AKR7A2 (Aldo-keto reductase family 7 member A2), Bos taurus

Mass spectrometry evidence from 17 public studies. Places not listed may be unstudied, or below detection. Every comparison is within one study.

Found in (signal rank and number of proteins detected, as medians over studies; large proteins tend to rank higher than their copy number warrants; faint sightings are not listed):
- kidney — #150 of 5200 (1 study)
- testis — #310 of 4400 (1 study)
- submandibular gland — #360 of 3100 (1 study)
- rumen epithelium — #360 of 3000 (1 study)
- granulosa cells — #840 of 4100 (1 study)
- cumulus cells — #610 of 2100 (1 study)
- corpus luteum — #550 of 1700 (1 study)
- oocytes — #390 of 700 (2 studies, 340 to 440)
- MDBK cells — #840 of 3100 (1 study)
- MDBK cells (Bos taurus with Caprine alphaherpesvirus 1) — #860 of 3100 (1 study)
- milk somatic cells — #630 of 1500 (1 study)
- arcuate nucleus — #1100 of 4300 (1 study)
- sperm — #1000 of 2500 (1 study)
- endometrial epithelial cells — #980 of 1700 (1 study)
- myoblasts — #2200 of 4800 (1 study)

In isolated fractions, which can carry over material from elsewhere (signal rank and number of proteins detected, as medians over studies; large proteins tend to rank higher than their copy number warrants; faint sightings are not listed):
- ovarian medulla, decellularized extracellular matrix — #300 of 2200 (1 study)
- ovarian cortex, decellularized extracellular matrix — #320 of 1900 (1 study)
- blood serum, filter-retained particles — #300 of 1100 (1 study)
- oviduct, decellularized extracellular matrix — #490 of 2500 (1 study)

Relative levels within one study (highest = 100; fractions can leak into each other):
- ovarian medulla decellularized extracellular matrix 100, ovarian cortex decellularized extracellular matrix 88, oviduct decellularized extracellular matrix 51, endometrium decellularized extracellular matrix 34

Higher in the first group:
- corpus luteum of German Fleckvieh dairy cows; estrous cycle day 8-12 vs day 5-7: 1.6-fold (n=8)
- corpus luteum of German Fleckvieh dairy cows; pregnancy month >7 vs month 1-2: 2-fold (n=8)
- primary bovine myoblast lines derived from skeletal muscle and expanded in culture; conventional differentiation medium vs undifferentiated myoblasts in myoblast medium: 1.4-fold (n=2)

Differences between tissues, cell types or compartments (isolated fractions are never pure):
- Bos taurus decellularized extracellular matrix; endometrium vs oviduct: 1.5-fold lower (n=10)